GLYMA_08G212000 SHSP domain-containing protein, Glycine max

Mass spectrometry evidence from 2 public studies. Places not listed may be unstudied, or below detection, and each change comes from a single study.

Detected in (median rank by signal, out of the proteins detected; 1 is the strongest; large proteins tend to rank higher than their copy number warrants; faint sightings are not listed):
- radicle — no. 760 of 3100 (1 study)
- root — no. 2900 of 5500 (1 study)

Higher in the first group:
- flooding (2 days) vs non-flooded, in mutant line — roots including hypocotyl of 4-day-old soybean seedlings, flooding-tolerant mutant line — 1.8x (n=3)